Polar metabolites of human SEM B-ALL leukemia cells (negative ion mode)

SEM is a human B-cell acute lymphoblastic leukemia cell line. These cells were the DMSO vehicle control in a study of an inhibitor of IGF2BP3, an RNA-binding protein that recognises N6-methyladenosine on mRNA. The cells were fed uniformly 13C-labelled glucose for 24 hours before methanol extraction. Metabolites were then profiled by targeted HILIC LC-MS in negative ion mode.

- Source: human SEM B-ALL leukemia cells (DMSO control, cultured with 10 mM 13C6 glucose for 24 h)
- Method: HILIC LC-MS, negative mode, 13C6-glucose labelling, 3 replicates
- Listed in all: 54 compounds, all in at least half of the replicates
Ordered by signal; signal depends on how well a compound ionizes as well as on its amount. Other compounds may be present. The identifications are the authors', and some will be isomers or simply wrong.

Inositol; Sorbitol; Phosphate; Pantothenic acid; Serine; Glutamic acid; 4-Hydroxyphenyllactic acid; Malic acid; ADP; UDP-N-acetylglucosamine; AMP; 5-Oxoproline; Orotidine; Gluconic acid; Phosphoethanolamine; Lactic acid; Glutamine; UMP; Thiosulfate; Citric acid; ATP; UDP.
Aspartic acid; Succinic acid; CDP-ethanolamine; GMP; Asparagine; CMP; N-Acetylglucosamine 6-phosphate; Hexose phosphate; CDP; 2-Oxoglutaric acid; Glycerol 3-phosphate; UTP; GDP; Fructose 1,6-bisphosphate; 2-Oxoadipic acid; Glucosamine 6-phosphate; Glucose; CTP; Folic acid; Thymine; Uric acid; IMP.
Sedoheptulose 7-phosphate; Glycerol; Xanthine; Uridine; Uracil; 2-Oxosuccinamic acid; 3-Phosphoglyceric acid; UDP-glucose: seen in 2 of 3; Ribose 5-phosphate: seen in 2 of 3; 6-Phosphogluconic acid: seen in 2 of 3.

Apart from the fatty acid palmitic acid, inositol and sorbitol give the strongest signals, followed by phosphate, pantothenic acid and serine. Nucleotides, TCA cycle acids and UDP-N-acetylglucosamine fall in the middle of the range. Phosphorylated glycolytic and pentose phosphate intermediates such as 3-phosphoglycerate, ribose 5-phosphate and 6-phosphogluconate give weak signals, which partly reflects how these compounds behave in this method.